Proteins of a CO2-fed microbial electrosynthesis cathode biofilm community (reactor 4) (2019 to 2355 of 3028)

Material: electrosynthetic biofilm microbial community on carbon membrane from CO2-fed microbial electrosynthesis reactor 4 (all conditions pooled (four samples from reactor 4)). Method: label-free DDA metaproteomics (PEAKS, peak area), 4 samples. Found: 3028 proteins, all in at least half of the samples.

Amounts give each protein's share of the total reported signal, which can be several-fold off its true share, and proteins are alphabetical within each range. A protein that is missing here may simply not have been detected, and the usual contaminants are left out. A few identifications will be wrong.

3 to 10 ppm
gene or accession	protein
DKPMEIEH_00284	Iron-sulfur protein
DKPMEIEH_02320	Cadmium-transporting ATPase
DKPMEIEH_02474	Ketol-acid reductoisomerase (NAD(+))
DKPMEIEH_03354	Methylmalonyl-CoA mutase
DKPMEIEH_03722	Enolase
DKPMEIEH_07395	Glutamine-binding periplasmic protein
DKPMEIEH_08959	Propanediol utilization protein PduA
DKPMEIEH_08961	Glycerol dehydratase large subunit
DKPMEIEH_08962	Propanediol dehydratase medium subunit
DKPMEIEH_100869	Succinate-semialdehyde dehydrogenase
DKPMEIEH_101511	Outer membrane protein OprM
DKPMEIEH_10340	60 kDa chaperonin
DKPMEIEH_104580	TonB-dependent receptor SusC
DKPMEIEH_104616	TonB-dependent receptor P3
DKPMEIEH_104713	Purine nucleoside phosphorylase 1
DKPMEIEH_104738	1-pyrroline-5-carboxylate dehydrogenase 1
DKPMEIEH_104950	Beta sliding clamp
DKPMEIEH_105169	Fructose-bisphosphate aldolase class 1
DKPMEIEH_105175	hypothetical protein
DKPMEIEH_105420	50S ribosomal protein L5
DKPMEIEH_107694	Pyruvate-flavodoxin oxidoreductase
DKPMEIEH_108877	Response regulator MprA
DKPMEIEH_109105	2 3-bisphosphoglycerate-dependent phosphoglycerate mutase
DKPMEIEH_109126	2-methylcitrate dehydratase 2
DKPMEIEH_109597	hypothetical protein
DKPMEIEH_111024	Nitrite transporter NirC
DKPMEIEH_111768	hypothetical protein
DKPMEIEH_112207	O-acetyl-L-homoserine sulfhydrylase 1
DKPMEIEH_112989	PTS system galactitol-specific EIIC component
DKPMEIEH_113907	NAD-reducing hydrogenase HoxS subunit beta
DKPMEIEH_114600	Argininosuccinate synthase
DKPMEIEH_114799	Bifunctional NAD(P)H-hydrate repair enzyme Nnr
DKPMEIEH_115566	Beta sliding clamp GriR
DKPMEIEH_115579	Thioredoxin
DKPMEIEH_115747	hypothetical protein
DKPMEIEH_116056	Cold shock protein ScoF
DKPMEIEH_116382	Alanine dehydrogenase 2
DKPMEIEH_11648	Reverse rubrerythrin-1
DKPMEIEH_118851	Cytochrome c oxidase subunit 2
DKPMEIEH_119785	hypothetical protein
DKPMEIEH_120218	hypothetical protein
DKPMEIEH_120242	Desulfoferrodoxin
DKPMEIEH_120431	Vitamin B12 transporter BtuB
DKPMEIEH_120459	TonB-dependent receptor P26
DKPMEIEH_120535	Inositol 2-dehydrogenase/D-chiro-inositol 3-dehydrogenase
DKPMEIEH_120796	Diacetylchitobiose uptake system ATP-binding protein MsiK
DKPMEIEH_122304	hypothetical protein
DKPMEIEH_122714	Thiol peroxidase
DKPMEIEH_12347	4-hydroxy-tetrahydrodipicolinate synthase
DKPMEIEH_124017	Elongation factor Tu
DKPMEIEH_125756	hypothetical protein
DKPMEIEH_126434	Protein LemA
DKPMEIEH_127172	Triosephosphate isomerase
DKPMEIEH_127713	Xylulose-5-phosphate phosphoketolase
DKPMEIEH_127776	hypothetical protein
DKPMEIEH_127843	Pyruvate:ferredoxin oxidoreductase
DKPMEIEH_128338	Alanine dehydrogenase
DKPMEIEH_129560	Alpha-keto acid-binding periplasmic protein TakP
DKPMEIEH_130311	Protein translocase subunit SecDF
DKPMEIEH_130434	L-cystine-binding protein FliY
DKPMEIEH_130449	L-cystine-binding protein FliY
DKPMEIEH_13168	Aminopeptidase C
DKPMEIEH_132464	SusD-like protein P38
DKPMEIEH_134719	Glucosamine-6-phosphate deaminase
DKPMEIEH_135572	Branched-chain-amino-acid aminotransferase 2
DKPMEIEH_135580	Peptide transporter CstA
DKPMEIEH_137490	hypothetical protein
DKPMEIEH_140874	Enolase
DKPMEIEH_141124	hypothetical protein
DKPMEIEH_141513	hypothetical protein
DKPMEIEH_141921	DNA-binding protein HRm
DKPMEIEH_142085	Phosphoglycerate kinase
DKPMEIEH_143132	Inositol 2-dehydrogenase/D-chiro-inositol 3-dehydrogenase
DKPMEIEH_144203	hypothetical protein
DKPMEIEH_145666	Superoxide dismutase
DKPMEIEH_146211	Vitamin B12 transporter BtuB
DKPMEIEH_147581	Cysteine synthase
DKPMEIEH_148196	30S ribosomal protein S11
DKPMEIEH_148228	Elongation factor Tu
DKPMEIEH_148229	Elongation factor G
DKPMEIEH_148236	DNA-directed RNA polymerase subunit beta
DKPMEIEH_152639	Malate synthase A
DKPMEIEH_155688	Carbon dioxide concentrating mechanism protein CcmL
DKPMEIEH_156243	1-pyrroline-5-carboxylate dehydrogenase 2
DKPMEIEH_157222	Cell division protein FtsZ
DKPMEIEH_158166	60 kDa chaperonin 5
DKPMEIEH_158946	Rubrerythrin
DKPMEIEH_159782	Inositol 2-dehydrogenase/D-chiro-inositol 3-dehydrogenase
DKPMEIEH_160018	2-amino-3-ketobutyrate coenzyme A ligase
DKPMEIEH_161384	Isocitrate dehydrogenase
DKPMEIEH_162354	Thioredoxin reductase
DKPMEIEH_164249	Small acid-soluble spore protein C2
DKPMEIEH_164877	Phosphoserine aminotransferase
DKPMEIEH_16543	hypothetical protein
DKPMEIEH_166384	Tol-Pal system protein TolQ
DKPMEIEH_167355	Phosphoenolpyruvate carboxykinase (ATP)
DKPMEIEH_168362	Vitamin B12 transporter BtuB
DKPMEIEH_168871	NAD-dependent methanol dehydrogenase
DKPMEIEH_16895	Na(+)-translocating NADH-quinone reductase subunit F
DKPMEIEH_16901	hypothetical protein
DKPMEIEH_169207	Autoinducer 2-binding protein LsrB
DKPMEIEH_170183	Phosphoribosylformylglycinamidine synthase subunit PurS
DKPMEIEH_170207	Lysine--tRNA ligase 1
DKPMEIEH_170232	DNA-directed RNA polymerase subunit beta
DKPMEIEH_170263	Adenylate kinase
DKPMEIEH_170266	30S ribosomal protein S13
DKPMEIEH_170267	30S ribosomal protein S11
DKPMEIEH_170268	DNA-directed RNA polymerase subunit alpha
DKPMEIEH_170393	Homoserine dehydrogenase
DKPMEIEH_170403	ATP synthase subunit b
DKPMEIEH_170435	4-hydroxy-tetrahydrodipicolinate synthase
DKPMEIEH_170456	Acetyl esterase
DKPMEIEH_170573	Glutamyl-tRNA(Gln) amidotransferase subunit A
DKPMEIEH_170597	Aminopeptidase N
DKPMEIEH_170682	Threonine synthase
DKPMEIEH_170968	Transketolase
DKPMEIEH_171230	Histidinol-phosphate aminotransferase
DKPMEIEH_171238	hypothetical protein
DKPMEIEH_171330	Bifunctional purine biosynthesis protein PurH
DKPMEIEH_171649	50S ribosomal protein L1
DKPMEIEH_171651	Transcription termination/antitermination protein NusG
DKPMEIEH_171684	putative 2-succinylbenzoate--CoA ligase
DKPMEIEH_17199	Transition state regulatory protein AbrB
DKPMEIEH_172634	D-galactose-binding periplasmic protein
DKPMEIEH_174368	Ribose import binding protein RbsB
DKPMEIEH_174905	Argininosuccinate synthase
DKPMEIEH_175008	Ribosome hibernation promotion factor
DKPMEIEH_176619	Dihydrolipoyl dehydrogenase
DKPMEIEH_177023	hypothetical protein
DKPMEIEH_177151	hypothetical protein
DKPMEIEH_17771	Inosine-5'-monophosphate dehydrogenase
DKPMEIEH_177812	Phosphoenolpyruvate carboxykinase (ATP)
DKPMEIEH_178277	hypothetical protein
DKPMEIEH_18444	Inositol 2-dehydrogenase/D-chiro-inositol 3-dehydrogenase
DKPMEIEH_24923	Arginine deiminase
DKPMEIEH_24980	Uracil phosphoribosyltransferase
DKPMEIEH_26473	Methylmalonyl-CoA mutase large subunit
DKPMEIEH_26708	Leu/Ile/Val-binding protein
DKPMEIEH_27739	60 kDa chaperonin
DKPMEIEH_27983	TonB-dependent receptor P26
DKPMEIEH_28334	Outer membrane lipoprotein SlyB
DKPMEIEH_32511	Phosphoserine aminotransferase
DKPMEIEH_33178	Elongation factor Tu
DKPMEIEH_35387	30S ribosomal protein S10
DKPMEIEH_35805	Dihydroxy-acid dehydratase
DKPMEIEH_36091	hypothetical protein
DKPMEIEH_36133	Acetolactate synthase isozyme 3 large subunit
DKPMEIEH_36171	Putative thiosulfate sulfurtransferase SseB
DKPMEIEH_36370	D-proline reductase proprotein PrdA
DKPMEIEH_36403	Glycerol-3-phosphate transporter
DKPMEIEH_36437	3-oxoacyl-[acyl-carrier-protein] reductase FabG
DKPMEIEH_36598	hypothetical protein
DKPMEIEH_36685	Sulfite dehydrogenase subunit B
DKPMEIEH_36723	Transcriptional regulator KdgR
DKPMEIEH_36762	Cysteine desulfurase IscS
DKPMEIEH_36777	Small acid-soluble spore protein C2
DKPMEIEH_36798	Phospho-2-dehydro-3-deoxyheptonate aldolase
DKPMEIEH_36956	HTH-type transcriptional repressor NsrR
DKPMEIEH_37077	Transcription elongation factor GreA
DKPMEIEH_37133	L-lysine 2 3-aminomutase
DKPMEIEH_37181	Fumarate hydratase class II
DKPMEIEH_37188	2-succinyl-6-hydroxy-2 4-cyclohexadiene-1-carboxylate synthase
DKPMEIEH_37384	UDP-N-acetylenolpyruvoylglucosamine reductase
DKPMEIEH_37387	Penicillin-binding protein A
DKPMEIEH_37830	DNA gyrase subunit A
DKPMEIEH_37920	DNA integrity scanning protein DisA
DKPMEIEH_37932	Transcription termination/antitermination protein NusG
DKPMEIEH_38043	Reverse rubrerythrin-1
DKPMEIEH_38050	hypothetical protein
DKPMEIEH_38098	2 3-bisphosphoglycerate-independent phosphoglycerate mutase
DKPMEIEH_38214	GMP synthase [glutamine-hydrolyzing]
DKPMEIEH_38243	Glucose-6-phosphate isomerase
DKPMEIEH_38421	hypothetical protein
DKPMEIEH_38453	hypothetical protein
DKPMEIEH_38507	hypothetical protein
DKPMEIEH_38601	Coenzyme A disulfide reductase
DKPMEIEH_38638	hypothetical protein
DKPMEIEH_38674	L-cystine transport system permease protein YecS
DKPMEIEH_38677	Argininosuccinate lyase
DKPMEIEH_38841	Cyclic-di-AMP phosphodiesterase PgpH
DKPMEIEH_39037	L-methionine gamma-lyase
DKPMEIEH_39073	Lactoylglutathione lyase
DKPMEIEH_39118	UDP-N-acetylmuramoyl-tripeptide--D-alanyl-D-alanine ligase
DKPMEIEH_39186	hypothetical protein
DKPMEIEH_39207	Phosphoribosylformylglycinamidine synthase
DKPMEIEH_39208	DegV domain-containing protein
DKPMEIEH_39219	Phosphoribosyl-ATP pyrophosphatase
DKPMEIEH_39236	Ribonuclease J1
DKPMEIEH_39278	hypothetical protein
DKPMEIEH_39313	Signal recognition particle protein
DKPMEIEH_39356	Ribonuclease Y
DKPMEIEH_39364	Adenylosuccinate lyase
DKPMEIEH_39399	Transcriptional regulator SlyA
DKPMEIEH_42902	TonB-dependent receptor P3
DKPMEIEH_42903	hypothetical protein
DKPMEIEH_44151	Putative thioredoxin 2
DKPMEIEH_45496	ATP synthase subunit beta
DKPMEIEH_46630	Succinate-semialdehyde dehydrogenase
DKPMEIEH_49142	Protein RecA
DKPMEIEH_49160	50S ribosomal protein L5
DKPMEIEH_49240	Crotonobetainyl-CoA reductase
DKPMEIEH_49707	2 3-diketo-L-gulonate-binding periplasmic protein YiaO
DKPMEIEH_52394	Outer membrane porin protein 32
DKPMEIEH_52410	hypothetical protein
DKPMEIEH_52550	Pyruvate synthase subunit PorA
DKPMEIEH_53173	putative oxidoreductase/MSMEI_1564
DKPMEIEH_53186	Pyridoxal 5'-phosphate synthase subunit PdxS
DKPMEIEH_53221	Trigger factor
DKPMEIEH_54356	p-benzoquinone reductase
DKPMEIEH_54754	hypothetical protein
DKPMEIEH_55115	malonic semialdehyde reductase RutE
DKPMEIEH_55777	Response regulator MprA
DKPMEIEH_55899	hypothetical protein
DKPMEIEH_55992	hypothetical protein
DKPMEIEH_56274	Dihydrolipoyl dehydrogenase
DKPMEIEH_56866	Chaperone protein DnaK
DKPMEIEH_60627	Tryptophan synthase alpha chain
DKPMEIEH_61373	D-xylose-binding periplasmic protein
DKPMEIEH_63661	Chaperone protein DnaK
DKPMEIEH_63664	hypothetical protein
DKPMEIEH_65220	hypothetical protein
DKPMEIEH_67050	hypothetical protein
DKPMEIEH_67128	hypothetical protein
DKPMEIEH_68526	Pyruvate:ferredoxin oxidoreductase
DKPMEIEH_68916	50S ribosomal protein L4
DKPMEIEH_69455	Albonoursin synthase
DKPMEIEH_69900	Putative thioredoxin 2
DKPMEIEH_70595	Uptake hydrogenase large subunit
DKPMEIEH_72298	Uptake hydrogenase large subunit
DKPMEIEH_73784	hypothetical protein
DKPMEIEH_74311	Glycine cleavage system H protein
DKPMEIEH_75589	Elongation factor Tu
DKPMEIEH_75839	60 kDa chaperonin
DKPMEIEH_76760	Thioredoxin
DKPMEIEH_77048	DNA gyrase subunit A
DKPMEIEH_77832	Isocitrate dehydrogenase
DKPMEIEH_78847	Desulfoferrodoxin
DKPMEIEH_78861	Desulfoferrodoxin
DKPMEIEH_79630	hypothetical protein
DKPMEIEH_80021	Choline transport ATP-binding protein OpuBA
DKPMEIEH_80943	TonB-dependent receptor SusC
DKPMEIEH_81579	N5-carboxyaminoimidazole ribonucleotide mutase
DKPMEIEH_81875	hypothetical protein
DKPMEIEH_82590	Protein RecA
DKPMEIEH_82682	hypothetical protein
DKPMEIEH_83379	hypothetical protein
DKPMEIEH_83619	2-amino-3-ketobutyrate coenzyme A ligase
DKPMEIEH_85395	Putative aminopeptidase YsdC
DKPMEIEH_85795	Single-stranded DNA-binding protein
DKPMEIEH_85800	hypothetical protein
DKPMEIEH_85979	hypothetical protein
DKPMEIEH_85994	Glycerol-1-phosphate dehydrogenase
DKPMEIEH_86051	Protein FixB
DKPMEIEH_86252	Dihydroorotate dehydrogenase B (NAD(+)) catalytic subunit
DKPMEIEH_86282	UTP--glucose-1-phosphate uridylyltransferase
DKPMEIEH_86300	CTP synthase
DKPMEIEH_86326	Carbon dioxide concentrating mechanism protein CcmL
DKPMEIEH_86344	HTH-type transcriptional regulator LutR
DKPMEIEH_86348	Histidine--tRNA ligase
DKPMEIEH_86699	Exopolyphosphatase 2
DKPMEIEH_86851	Cobalt-dependent inorganic pyrophosphatase
DKPMEIEH_86900	Proline--tRNA ligase
DKPMEIEH_86930	Protein GrpE
DKPMEIEH_86945	Lipopolysaccharide export system ATP-binding protein LptB
DKPMEIEH_87166	Bifunctional folate synthesis protein
DKPMEIEH_87209	Protein phosphatase PrpC
DKPMEIEH_87237	Serine--tRNA ligase
DKPMEIEH_87253	Peptidyl-prolyl cis-trans isomerase B
DKPMEIEH_87356	DegV domain-containing protein
DKPMEIEH_87369	2 4-diaminopentanoate dehydrogenase
DKPMEIEH_87383	hypothetical protein
DKPMEIEH_87458	3-isopropylmalate dehydrogenase
DKPMEIEH_87724	hypothetical protein
DKPMEIEH_89181	putative spore protein YtfJ
DKPMEIEH_89852	Protein translocase subunit SecA
DKPMEIEH_89987	Glutaconyl-CoA decarboxylase subunit beta
DKPMEIEH_90411	hypothetical protein
DKPMEIEH_90571	50S ribosomal protein L7/L12
DKPMEIEH_91122	Transcription termination factor Rho
DKPMEIEH_91338	hypothetical protein
DKPMEIEH_92551	hypothetical protein
DKPMEIEH_93131	Desulfoferrodoxin
DKPMEIEH_93141	Peptidase T
DKPMEIEH_93622	Argininosuccinate synthase
DKPMEIEH_93714	Cell division ATP-binding protein FtsE
DKPMEIEH_93925	Protein RecA
DKPMEIEH_94113	Glutamate synthase
DKPMEIEH_94172	Transcription termination factor Rho
DKPMEIEH_94295	Phosphoglycerate kinase
DKPMEIEH_94348	30S ribosomal protein S8
DKPMEIEH_94356	30S ribosomal protein S3
DKPMEIEH_94363	30S ribosomal protein S10
DKPMEIEH_94398	Fumarate hydratase class II
DKPMEIEH_94421	NADH-quinone oxidoreductase subunit F
DKPMEIEH_94449	hypothetical protein
DKPMEIEH_94610	N5-carboxyaminoimidazole ribonucleotide mutase
DKPMEIEH_94679	O-acetyl-L-homoserine sulfhydrylase
DKPMEIEH_94822	Cold shock protein ScoF
DKPMEIEH_94876	Putative thioredoxin 2
DKPMEIEH_94934	hypothetical protein
DKPMEIEH_95307	hypothetical protein
DKPMEIEH_95458	hypothetical protein
DKPMEIEH_95469	DNA gyrase subunit A
DKPMEIEH_95928	hypothetical protein
DKPMEIEH_96047	hypothetical protein
DKPMEIEH_96092	30S ribosomal protein S13
DKPMEIEH_96094	30S ribosomal protein S4
DKPMEIEH_96148	Transketolase
DKPMEIEH_96967	Potassium-transporting ATPase ATP-binding subunit
DKPMEIEH_96988	Fructose-1 6-bisphosphatase class 3
DKPMEIEH_97011	Polyphosphate kinase
DKPMEIEH_97013	Exopolyphosphatase
DKPMEIEH_97211	Arginine deiminase
DKPMEIEH_97351	hypothetical protein
DKPMEIEH_97356	5'-nucleotidase
DKPMEIEH_97534	hypothetical protein
DKPMEIEH_97662	hypothetical protein
DKPMEIEH_97780	Cysteine--tRNA ligase
DKPMEIEH_97797	Dihydrolipoyl dehydrogenase
DKPMEIEH_97799	GMP synthase [glutamine-hydrolyzing]
DKPMEIEH_97863	Phosphoribosylformylglycinamidine synthase
DKPMEIEH_97867	Phosphoribosylformylglycinamidine cyclo-ligase
DKPMEIEH_97882	Aspartate aminotransferase
DKPMEIEH_97919	hypothetical protein
DKPMEIEH_98000	hypothetical protein
DKPMEIEH_98023	Transcriptional regulatory protein WalR
DKPMEIEH_98029	Cell division ATP-binding protein FtsE
DKPMEIEH_98042	Leucine--tRNA ligase
DKPMEIEH_98233	2 3-bisphosphoglycerate-dependent phosphoglycerate mutase
DKPMEIEH_98272	Acetolactate synthase large subunit
DKPMEIEH_98273	FMN reductase (NADH) RutF
DKPMEIEH_98422	dTDP-glucose 4 6-dehydratase
DKPMEIEH_98546	Transcriptional regulator DauR
DKPMEIEH_98659	Ribosomal protein S12 methylthiotransferase RimO
DKPMEIEH_98791	hypothetical protein
DKPMEIEH_98914	hypothetical protein
DKPMEIEH_99360	